Title: RL7A 60S ribosomal protein L7a, Salmo salar

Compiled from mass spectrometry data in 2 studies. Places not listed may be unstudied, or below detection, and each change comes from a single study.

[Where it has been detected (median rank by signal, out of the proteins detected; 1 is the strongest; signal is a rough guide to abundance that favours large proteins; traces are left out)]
- pituitary gland; #160 of 9400 (1 study)
- skin mucus; #140 of 860 (1 study)
- telencephalon; #500 of 9700 (1 study)
- optic tectum; #1400 of 9400 (1 study)
- cerebellum; #2700 of 9300 (1 study)
- medulla oblongata; #3400 of 9100 (1 study)